== fwe Calcium channel flower, Drosophila melanogaster [Q95T12] ==

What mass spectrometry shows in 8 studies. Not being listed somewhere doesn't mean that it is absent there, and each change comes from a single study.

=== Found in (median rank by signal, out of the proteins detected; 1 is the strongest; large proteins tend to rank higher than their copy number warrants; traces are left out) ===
head | rank 1500 of 5300 (3 studies, 1200 to 1700)
midgut | rank 1300 of 2400 (1 study)
S2R+ cells | rank 2600 of 4200 (1 study)
testis | rank 3600 of 5700 (1 study)

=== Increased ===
whole third instar Drosophila melanogaster larvae; heterozygous atg2 mutation vs mtDNA mutator alone: 1.6x (n=4)

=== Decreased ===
dissected guts of adult male Drosophila melanogaster; P. entomophila infection (16 h) vs uninfected: 1.5x (n=5)